## Mus musculus Tnfaip8 (Tumor necrosis factor alpha-induced protein 8)

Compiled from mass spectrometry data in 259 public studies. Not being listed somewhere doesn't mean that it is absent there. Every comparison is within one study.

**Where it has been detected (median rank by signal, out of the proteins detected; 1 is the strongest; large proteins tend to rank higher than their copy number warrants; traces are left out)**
- peritoneal macrophages: no. 630 of 6800 (1 study)
- mast cells: no. 630 of 6600 (1 study)
- bone marrow inflammatory monocytes: no. 820 of 6700 (1 study)
- blood myeloid cells: no. 960 of 6000 (1 study)
- Hoxb8-derived neutrophils: no. 820 of 3900 (1 study)
- cultured microglia: no. 1100 of 7000 (1 study)
- lung neutrophils: no. 940 of 4000 (2 studies, 820 to 1100)
- peritoneal exudate cells: no. 1100 of 4700 (1 study)
- AML cells: no. 1200 of 5600 (1 study)
- bone marrow monocytes: no. 1100 of 4100 (1 study)
- marginal zone B cells: no. 1300 of 4900 (1 study)
- splenic marginal zone B cells: no. 1300 of 4900 (1 study)
- monocytic MDSCs: no. 810 of 1900 (1 study)
- iKras PDAC cells: no. 1400 of 5100 (1 study)
- Hoxb8 progenitor cells: no. 1300 of 4800 (1 study)
- Hoxb8-derived macrophages: no. 1400 of 5100 (2 studies, 1100 to 1600)
- splenic red pulp macrophages: no. 1500 of 6400 (1 study)
- preosteoclasts: no. 1500 of 5600 (1 study)
- bone marrow neutrophils: no. 1300 of 4000 (3 studies, 800 to 2100)
- lens: no. 1100 of 3100 (2 studies, 1100 to 1200)
- peritoneal mast cells: no. 1500 of 4700 (1 study)
- spinal cord macrophages: no. 2000 of 8400 (1 study)
- T-cell blasts: no. 1400 of 4100 (1 study)
- thymus: no. 1700 of 5700 (2 studies, 1000 to 2300)
- femur: no. 1800 of 6200 (1 study)
- Th17 cells: no. 1600 of 4600 (2 studies, 1500 to 1800)
- visceral adipose tissue: no. 2300 of 8700 (1 study)
- blood progenitor cells: no. 2300 of 8300 (1 study)
- Ba/F3 cells: no. 1800 of 4900 (3 studies, 990 to 3000)
- subcutaneous adipose tissue: no. 2300 of 8700 (1 study)
- forearm bone: no. 2000 of 6400 (1 study)
- neocortex: no. 1800 of 5100 (1 study)
- intestine: no. 2300 of 7800 (2 studies, 1300 to 3300)
- microglia: no. 2000 of 6000 (9 studies, middle half 1900 to 2600)
- bone marrow-derived dendritic cells (Mus musculus with Murine coronavirus): no. 1300 of 2600 (1 study)
- blood basophils: no. 1600 of 3700 (1 study)
- cardiomyocytes: no. 1600 of 3500 (2 studies, 590 to 2600)
- MutuDC cells: no. 2200 of 6400 (1 study)
- pelvis: no. 2200 of 6100 (1 study)
- spinal cord stem cell cultures: no. 2400 of 7700 (1 study)
- renal proximal tubule cells: no. 1300 of 2000 (1 study)
- bone marrow-derived macrophages: no. 2000 of 5100 (11 studies, middle half 1300 to 2100)
- spleen: no. 2200 of 6300 (12 studies, middle half 1800 to 2900)
- activated B cells: no. 2500 of 7800 (2 studies, 2200 to 2700)
- synovial fluid: no. 1300 of 2000 (1 study)
- bone marrow-derived dendritic cells: no. 1600 of 2900 (2 studies)
- C2C12 myotubes: no. 1800 of 3700 (2 studies, 1200 to 2400)
- B cells: no. 2300 of 6000 (3 studies, 1200 to 3000)
- 2-cell embryo: no. 1400 of 2200 (1 study)
- kidney: no. 2200 of 5200 (21 studies, middle half 1800 to 2600)
- Hepa 1-6 cells: no. 2400 of 6100 (2 studies, 920 to 3800)
- late 2-cell embryo: no. 2200 of 5200 (2 studies, 1600 to 2700)
- alveolar macrophages: no. 1900 of 4000 (1 study)
- CD4+ T cells: no. 2500 of 6600 (6 studies, 1200 to 4100)
- full-grown oocytes: no. 1500 of 2200 (1 study)
- pre-B cells: no. 1700 of 3000 (2 studies, 1600 to 1900)
- liver-recruited macrophages: no. 2100 of 4600 (1 study)
- lymph node T cells: no. 2700 of 7000 (1 study)
- late 1-cell embryo: no. 2300 of 5200 (2 studies, 1700 to 2900)
- gonadal white adipocytes: no. 2800 of 7600 (1 study)
- proximal colon: no. 2500 of 5900 (1 study)
- MII oocytes: no. 2400 of 5200 (2 studies, 1800 to 3000)
- calvaria: no. 2200 of 4600 (1 study)
- CD8+ T cells: no. 2700 of 6700 (9 studies, middle half 2500 to 3000)
- BV-2 cells: no. 2900 of 7100 (2 studies, 2500 to 3300)
- heart: no. 2400 of 4800 (12 studies, middle half 1800 to 3000)
- nucleus pulposus: no. 2200 of 4300 (1 study)
- naive CD4+ T cells: no. 2100 of 3800 (2 studies, 1700 to 2500)
- spleen B cells: no. 2500 of 5300 (1 study)
- distal colon: no. 2700 of 6000 (1 study)
- oocytes and preimplantation embryos: no. 1800 of 2600 (1 study)
- rectus femoris muscle: no. 1800 of 2700 (1 study)
- Th2 cells: no. 3000 of 7200 (2 studies, 2100 to 3800)
- cortical astrocytes: no. 2800 of 6500 (1 study)
- glomerulus: no. 2300 of 4200 (3 studies, 1500 to 2400)
- back skin: no. 2100 of 3600 (1 study)
- T cells: no. 2800 of 6100 (3 studies, 1300 to 3000)
- glomeruli: no. 3600 of 9700 (1 study)
- bone marrow: no. 3200 of 7600 (2 studies, 2500 to 3800)
- γδT17 cells: no. 2800 of 6100 (1 study)
- B16-F10 cells: no. 3200 of 7400 (1 study)
- hematopoietic progenitor cells: no. 3000 of 6600 (1 study)
- tenocytes: no. 2900 of 6200 (1 study)
- immortalized bone marrow-derived macrophages: no. 2600 of 4800 (2 studies, 2300 to 2900)
- hypothalamus: no. 3100 of 6600 (2 studies, 2300 to 3900)
- pancreas: no. 3300 of 7400 (2 studies, 2900 to 3700)
- intestinal organoids: no. 2600 of 4600 (1 study)
- leukemia stem cells: no. 3000 of 6100 (2 studies, 2400 to 3600)
- epididymal white adipose tissue: no. 3000 of 6200 (3 studies, 3000 to 3200)
- skin fibroblasts: no. 2800 of 5400 (1 study)
- left ventricle: no. 2700 of 4900 (3 studies, 2700 to 3100)
- forepaw: no. 2300 of 3500 (1 study)
- bone marrow pro/pre-B cells: no. 2600 of 4200 (1 study)
- NIH-3T3 cells: no. 2600 of 4300 (1 study)
- cortical cultures: no. 2600 of 4200 (1 study)
- embryo head: no. 3500 of 7400 (1 study)
- heart left ventricle: no. 2800 of 4700 (2 studies, 2100 to 3500)
- hippocampus: no. 3300 of 6600 (3 studies, 2600 to 3800)
- right ventricle: no. 2900 of 5000 (2 studies)
- brain endothelial cells: no. 3100 of 5800 (2 studies, 2700 to 3500)
- cortical GFP-negative cells: no. 2600 of 3900 (2 studies, 2100 to 3100)
- colon: no. 2600 of 3900 (7 studies, 1700 to 4000)
- lung fibroblasts: no. 3500 of 7100 (1 study)
- subcutaneous white adipose tissue: no. 3500 of 6900 (2 studies, 3300 to 3600)
- brown adipose tissue: no. 3300 of 6000 (4 studies, 3000 to 3500)
- CLU177 cells: no. 2800 of 4100 (1 study)
- colon epithelial cells: no. 3600 of 6800 (3 studies, 2800 to 3600)
- pancreatic cancer organoids: no. 3100 of 5100 (1 study)
- cortical cultures (Mus musculus with Human alphaherpesvirus 1): no. 2800 of 4100 (1 study)
- pancreatic islets: no. 3800 of 7200 (4 studies, 3200 to 4800)
- lung: no. 3600 of 6300 (9 studies, middle half 2800 to 4200)
- kidney tubules: no. 3500 of 6100 (2 studies, 3200 to 3700)
- aorta: no. 3100 of 4800 (1 study)
- embryonic stem cells: no. 3100 of 4900 (3 studies, 1200 to 3400)
- astrocytes: no. 3800 of 6800 (2 studies, 3100 to 4400)
- mammary xenograft tumor (Homo sapiens with Mus musculus): no. 4200 of 8100 (1 study)
- skeletal muscle: no. 4000 of 7500 (2 studies, 3900 to 4100)
- ML-1 cells: no. 3900 of 7100 (1 study)
- immortalized macrophages: no. 3300 of 4900 (1 study)
- retinal progenitor cells: no. 3200 of 4700 (1 study)
- podocytes: no. 3500 of 5500 (2 studies, 2300 to 4600)
- N9 microglia: no. 3700 of 6300 (1 study)
- LLC cells: no. 3500 of 5500 (1 study)
- ileum: no. 3700 of 6100 (1 study)
- stomach: no. 4400 of 8000 (2 studies, 3800 to 5000)
- cytotoxic T cells: no. 4000 of 6600 (5 studies, 2800 to 4400)
- cerebellum: no. 3900 of 6000 (1 study)
- cerebral cortex: no. 4200 of 7000 (3 studies, 3200 to 4400)
- paw skin: no. 4200 of 6900 (2 studies, 3900 to 4500)
- kidney glomerulus: no. 4700 of 8800 (1 study)
- adipose tissue: no. 4100 of 6500 (1 study)
- spinal cord neural stem cells: no. 3700 of 5400 (1 study)
- hepatoma cells: no. 4700 of 8600 (1 study)
- retina: no. 4600 of 7700 (1 study)
- forebrain: no. 4600 of 7600 (1 study)
- fibroblasts: no. 4700 of 7900 (1 study)
- sciatic nerve: no. 4500 of 7100 (2 studies, 3900 to 5000)
- somites: no. 4600 of 7500 (1 study)
- embryonic fibroblasts: no. 4500 of 6900 (7 studies, 2300 to 6300)
- IMG microglial cells: no. 4900 of 8100 (1 study)
- brain: no. 4600 of 7300 (6 studies, 2200 to 5500)
- colon epithelium (Mus musculus with Citrobacter rodentium): no. 4300 of 6300 (1 study)
- large intestine: no. 4700 of 7300 (1 study)
- liver: no. 5100 of 8600 (5 studies, 4000 to 5800)
- anterior presomitic mesoderm: no. 4800 of 7500 (1 study)
- thalamus: no. 5300 of 8800 (1 study)
- pancreatic cancer cells: no. 4900 of 7100 (1 study)
- primary neurons: no. 6100 of 9200 (1 study)

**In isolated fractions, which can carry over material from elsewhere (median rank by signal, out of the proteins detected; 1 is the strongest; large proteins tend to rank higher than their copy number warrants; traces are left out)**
- T-cell blasts, T-cell immunological synaptosomes: no. 500 of 3300 (1 study)
- bone marrow, cytoplasm: no. 1100 of 7300 (1 study)
- bone marrow neutrophils, neutrophil extracellular traps: no. 940 of 4600 (1 study)
- T-cell blasts, exosomes: no. 940 of 3500 (1 study)
- bone marrow neutrophils, neutrophil extracellular traps (Mus musculus with SFTS virus): no. 1000 of 4200 (1 study)
- kidney, nuclear extract: no. 1700 of 7200 (1 study)

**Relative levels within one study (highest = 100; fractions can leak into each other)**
- left ventricle 100, right ventricle 85, right atrium 31, left atrium 31
- thymus 100, spleen 45, kidney 27
- late 2-cell embryo 100, MII oocytes 94, 4-cell embryo 91, late 1-cell embryo 88, down to blastocyst 35
- cultured microglia 100, microglia 64, BV-2 cells 30
- kidney 100, liver 28, brain 23
- kidney 100, spleen 79, bone marrow 50, large intestine 32, down to stomach 24
- fractions of neural stem cells: cytosol 100, whole 48, nucleus 20

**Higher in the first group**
- splenic follicular B cells from mice, sorted and activated in culture with anti-IgM and IL-4 for 24 h | Myc knockout vs control | 1.6× (n=3)
- bone marrow-derived macrophages from mice | LPS (48 h) vs untreated, wild type | 3.8× (n=3)
- sorted CD45-intermediate B220-intermediate IgM-negative pro- and pre-B cell precursors from bone marrow of mice | leukemia with heterozygous mutant IL7R vs control pro/pre-B cells | 1.6× (n=3)
- cultured mouse cells with wild-type ZNG1 | Beng50 vs untreated, wild-type cells | 1.8× (n=4)
- mouse embryonic stem cells (E14TG2a) differentiated towards epiblast-like cells | 72 h of epiblast-like cell induction vs untreated | 3.9× (n=4)
- mouse EPP2 pancreatic cancer cells with doxycycline-induced Cas9 | 50 nM rapamycin (40 h) vs DMSO in Elp3 knockout cells | 1.5× (n=5)
- neutrophils differentiated from mouse Hoxb8 cells for 4 days vs mouse Hoxb8 cell-derived progenitors, before differentiation | day 4 neutrophils vs day 0 progenitors, control cells | 2.1× (n=3)
- immortalized bone-marrow-derived macrophages from mice | Pam3CSK4 (100 ng/mL, 6 h) vs untreated | 2.2× (n=3)
- immortalized bone-marrow-derived macrophages from mice | extracellular Kdo2-lipid A (1 ng/mL, 24 h) vs untreated | 2.3× (n=3)
- immortalized bone-marrow-derived macrophages from mice | Pam3CSK4 priming then transfected Kdo2-lipid A vs untreated | 2.1× (n=3)
- immortalized bone-marrow-derived macrophages from mice | Pam3CSK4 priming then transfected lipid IVa vs untreated | 2× (n=3)
- cultured mouse keratinocytes co-cultured with dermal fibroblasts | Foxn1 overexpression vs GFP control, both in normoxia | 2.5×
- cultured mouse keratinocytes co-cultured with dermal fibroblasts | Foxn1 overexpression vs GFP control, both in hypoxia | 2.4×
- kidney of C57BL/6J mice | 4 weeks vs 1 week of age | 1.6× (n=10)
- whole lenses of postnatal day 1 C57BL/6J mice | K6W-Ub transgenic vs wild type, at postnatal day 1 | 1.5× (n=3)
- liver of mice | CDAHFD vs regular chow | 1.8× (n=6)
- liver of male C57BL/6 mice | CCl4 vs olive oil control | 1.7× (n=3)
- livers of adult female mice after 24 h fasting | hepatocyte Tsc1 knockout with RagA GTP vs wild type | 1.5× (n=4)
- cytoplasmic fraction of livers from 3-month-old C57BL/6 mice | hepatocyte-specific Atg7 knockout vs control | 6.9×
- cytoplasmic fraction of livers from 3-month-old C57BL/6 mice | hepatocyte Atg7 knockout with p62 S351A vs control | 5.5×
- cultured primary mouse mast cells | IL-4 vs untreated | 2.9× (n=4)
- cultured primary mouse mast cells | IgE and IL-4 vs untreated | 3.1× (n=4)
- cultured primary mouse mast cells | IL-4 and IL-33 vs untreated | 2.8× (n=4)
- cultured primary mouse mast cells | IgE, IL-4 and IL-33 vs untreated | 2.6× (n=4)
- purified monocytic myeloid-derived suppressor cells differentiated ex vivo from bone marrow of C57BL/6 mice vs ex vivo differentiated bone marrow-derived myeloid cells of C57BL/6 mice cultured in B16F0-MCSF conditioned medium | monocytic MDSC vs TAM | 3.2× (n=3)
- oocytes isolated from mouse ovaries | postnatal day 5 vs day 2 | 2.2× (n=6)
- oocytes isolated from mouse ovaries | postnatal day 15 vs day 10 | 4.4× (n=6)
- sciatic nerve of 4-week-old male mice | spared nerve injury vs sham surgery, 14 days after | 1.9× (n=6)
- spleen of C57BL/6J mice | 4 weeks vs 1 week of age | 1.6× (n=10)

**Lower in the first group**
- CD19+ B cells sorted from lymph nodes of adult C57BL/6 mice | LPS and IL-4 (24 h) vs naive | 2× (n=3)
- splenic CD23+ B cells from mice, purified and stimulated in vitro | TLR9 ligand added vs none, in wild-type B cells stimulated with anti-IgM and anti-CD40 | 1.4× (n=4)
- splenic CD23+ B cells from mice, purified and stimulated in vitro | TLR9 ligand added vs none, in Rock1 knockout B cells stimulated with anti-IgM and anti-CD40 | 1.3× (n=4)
- B cells purified from lymph nodes of adult C57BL/6 mice | anti-CD40 (40 h) vs naive | 2.1× (n=3)
- EpCAM+ colonic epithelial cells sorted from distal colon of C57BL/6 mice | CRM12 C. rodentium-attached cells (6 dpi) vs uninfected | 1.3× (n=3)
- heart tissue of mice | heterozygous Chchd10 mutant knock-in vs wild type | 1.5× (n=4)
- hearts of mice | AAV wild-type Rbm20 vs PBS, in wild-type mice | 1.6× (n=4)
- hearts of mice | Rbm20-R636Q homozygous (DCM) vs wild type, both given PBS | 1.6× (n=4)
- NP-40 soluble fraction of left ventricles of 14-17 week old mice | Rbm20 P635L knock-in vs wild type | 1.4× (n=6)
- NP-40 soluble fraction of left ventricles of 14-17 week old mice | Rbm20 R636Q knock-in vs wild type | 1.3× (n=6)
- immortalized bone-marrow-derived macrophages from mice | extracellular lipid IVa vs extracellular Kdo2-lipid A (1 ng/mL, 24 h) | 2.1× (n=3)
- mini-gut organoids grown from mouse Lgr5+ intestinal stem cells in Matrigel | differentiated enterocyte-like state (Wnt inhibition with IWP-2) vs crypt-like state (Wnt stimulation with CHIR99021) | 1.5× (n=3)
- kidney of adult mice | unilateral ureteral obstruction vs sham operation | 1.7× (n=5)
- whole lenses of postnatal day 30 C57BL/6J mice vs whole lenses of postnatal day 1 C57BL/6J mice | postnatal day 30 vs postnatal day 1, wild type | 1.5× (n=3)
- mouse embryonic fibroblast (MEF) cells | osmotic stress (sucrose 450 mosm/L, 24 h) vs control medium, both mock transfected | 2.7× (n=5)
- neocortex lysate of CD-1 mice | E15.5 vs E14 | 1.6× (n=3)
- pancreatic islets of female mice | beta-cell Vps41 knockout vs floxed control | 1.6× (n=3)

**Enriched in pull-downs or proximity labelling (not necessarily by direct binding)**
- streptavidin pull-downs of biotinylated proteins from cortex of adult mice with astrocyte-specific AAV expression | astrocyte TurboID pull-down vs tdTomato control pull-down, both LPS-injected | quantified only in TurboID LPS (n=3)
- immunoprecipitates from adult mouse brain lysates | anti-Gαo immunoprecipitate (GDP-treated lysate) vs control IgG immunoprecipitate | quantified only in Gαo GDP (n=3)
- immunoprecipitates from adult mouse brain lysates | anti-Gαo immunoprecipitate (GTPγS-treated lysate) vs control IgG immunoprecipitate | quantified only in Gαo GTPγS (n=3)
- streptavidin pull-downs of biotin-tetrazine clicked proteins from mouse DC2.4 dendritic cells | 10 µM sterculic acid vs vehicle, no LPS | 2× (n=3)

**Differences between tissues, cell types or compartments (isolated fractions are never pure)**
- Mus musculus | kidney vs brain | 4.1× higher (n=2)
- Mus musculus | kidney vs brain | 4.3× higher (n=2)
- Mus musculus nuclear extract | kidney vs liver, ZT4 | 24× higher (n=3)
- Mus musculus nuclear extract | kidney vs liver, ZT7 | 14× higher (n=3)
- heart tissue of mice | left atrium vs left ventricle | 3.2× lower (n=3)
- mouse neural stem cells | nucleus vs cytosol | 5.1× lower (n=4)
- Mus musculus | pDC vs cDC2 | 1.6× lower (n=4)
- heart tissue of mice | right atrium vs right ventricle | 2.8× lower (n=3)
- Mus musculus T-cell blasts | TIS vs parental cell lysate | 7.4× higher (n=3)
- Mus musculus T-cell blasts | exosomes vs parental cell lysate | 6× lower (n=3)
- Mus musculus T-cell blasts | TIS vs parental cell lysate | 14× higher (n=3)
- Mus musculus T-cell blasts | exosomes vs parental cell lysate | 4.8× higher (n=3)
- Mus musculus | thymus vs spleen | 1.9× higher (n=3)